Title: Salmo salar AFP4, Type-4 ice-structuring protein LS-12 [B5XDA4]

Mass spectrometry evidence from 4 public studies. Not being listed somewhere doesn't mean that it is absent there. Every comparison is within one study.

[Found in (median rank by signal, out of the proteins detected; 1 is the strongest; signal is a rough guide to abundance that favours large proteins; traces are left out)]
blood plasma — #47 of 370 (1 study)
blood serum — #140 of 440 (1 study)
skin mucus — #550 of 860 (1 study)
pituitary gland — #2300 of 9400 (1 study)
telencephalon — #4100 of 9700 (1 study)
medulla oblongata — #5100 of 9100 (1 study)
optic tectum — #5300 of 9400 (1 study)
cerebellum — #5700 of 9300 (1 study)